# CFAP46, Cilia- and flagella-associated protein 46 in Homo sapiens

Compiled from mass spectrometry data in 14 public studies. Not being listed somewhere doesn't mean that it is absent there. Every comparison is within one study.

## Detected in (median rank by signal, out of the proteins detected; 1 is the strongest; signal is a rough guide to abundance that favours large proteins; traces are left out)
- HT-29 cells  no. 3500 of 9400 (2 studies, 1000 to 6000)
- A431/CCKBR cells  no. 2300 of 3500 (1 study)
- nasal epithelium ALI culture  no. 2600 of 4300 (1 study)
- nasal epithelium ALI culture (Homo sapiens with Severe acute respiratory syndrome coronavirus 2)  no. 2700 of 4300 (1 study)
- sperm  no. 2900 of 5000 (3 studies, 2700 to 3300)
- tumor-associated macrophages  no. 3000 of 4700 (2 studies, 1400 to 4600)

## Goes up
- normal human epidermal keratinocytes cultured from neonatal foreskin; Q-VD-OPh vs DMSO vehicle: 1.7-fold (n=3)

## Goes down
- tissue-engineered human veins; reconditioning with whole blood vs decellularized: 2-fold (n=15)

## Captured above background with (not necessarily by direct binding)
- BioID proximity-labelled proteins from human T-REx HEK293 cells; NS2A BioID vs negative control: 4.3-fold (n=3)
- BioID proximity-labelled proteins from human T-REx HEK293 cells; NS2B BioID vs negative control: 4.4-fold (n=4)

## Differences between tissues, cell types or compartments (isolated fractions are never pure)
- Homo sapiens CD4+ T cells; nucleus vs cytosol, resting cells: 4.6-fold higher (n=3)
- laser-microdissected formalin-fixed paraffin-embedded lung sections from people with idiopathic pulmonary fibrosis; blood vessels vs alveoli: 2-fold higher (n=3)